## MCOLN2 – Mucolipin-2 in Homo sapiens

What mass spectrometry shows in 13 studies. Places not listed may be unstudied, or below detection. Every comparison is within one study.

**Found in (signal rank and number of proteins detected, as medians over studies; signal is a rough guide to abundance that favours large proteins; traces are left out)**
- liver spheroids | no. 740 of 1500 (1 study)
- THP-1 cells | no. 3600 of 5900 (1 study)
- SNU-C5 cells | no. 4900 of 8000 (1 study)
- SNU-C5 cells (Homo sapiens with Escherichia coli) | no. 5300 of 9100 (1 study)
- 1BR3-hTERT cells | no. 5000 of 7400 (1 study)
- RC-K8 cells | no. 5500 of 7800 (1 study)

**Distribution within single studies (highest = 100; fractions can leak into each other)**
- COG-LL-356h cells 100, CCRF-SB cells 85, MN-60 cells 45, 380 cells 40, down to Kasumi-9 cells 4

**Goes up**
- primary B cells isolated from human peripheral blood and cultured; EBV infection (2 days) vs uninfected: 2.8x (n=3)
- primary B cells isolated from human peripheral blood and cultured; EBV infection (4 days) vs uninfected: 3x (n=3)
- primary B cells isolated from human peripheral blood and cultured; EBV infection (7 days) vs uninfected: 3.4x (n=3)
- primary B cells isolated from human peripheral blood and cultured; EBV infection (14 days) vs uninfected: 4x (n=3)
- primary B cells isolated from human peripheral blood and cultured; EBV infection (28 days) vs uninfected: 3.5x (n=3)
- human HCC827 lung adenocarcinoma cells; gefitinib-resistant HCC827/GR vs parental HCC827: quantified only in GR resistant (n=3)
- human MOLM-13 acute myeloid leukemia cells; CP-456773 (125 µg/mL, 24 h) vs untreated: 1.5x (n=3)
- human OCI-Ly18 diffuse large B cell lymphoma cells; EZH2 inhibitor vs DMSO: 2x (n=4)
- human OCI-Ly18 diffuse large B cell lymphoma cells; DOT1L inhibitor plus EZH2 inhibitor vs DMSO: 2x (n=4)

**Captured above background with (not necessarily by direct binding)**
- anti-galectin-9 immunoprecipitates from human monocyte-derived dendritic cells vs anti-IgG isotype control immunoprecipitates from human monocyte-derived dendritic cells; galectin-9 IP vs isotype IgG IP: quantified only in Gal9 IP (n=3)

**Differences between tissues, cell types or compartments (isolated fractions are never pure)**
- Homo sapiens A549 cells; late vs early endosomes, infected without amphotericin B: 3x higher (n=3)
- Homo sapiens cell surface; RS4;11 B-ALL cells vs EBV B lymphoblastoid cells: quantified only in EBV B cells (n=3)